== BT_4322 – DAGKc domain-containing protein, Bacteroides thetaiotaomicron ==

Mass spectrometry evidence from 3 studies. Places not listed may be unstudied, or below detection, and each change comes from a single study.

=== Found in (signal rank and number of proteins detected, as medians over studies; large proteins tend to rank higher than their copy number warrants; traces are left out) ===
• cultured cells (Bacteroides thetaiotaomicron with Agathobacter rectalis) — rank 1200 of 2000 (1 study)
• cultured cells — rank 1400 of 2100 (2 studies, 1200 to 1500)

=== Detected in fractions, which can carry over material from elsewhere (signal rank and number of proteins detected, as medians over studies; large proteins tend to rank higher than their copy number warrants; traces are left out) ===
• cultured cells, membranes — rank 380 of 3200 (1 study)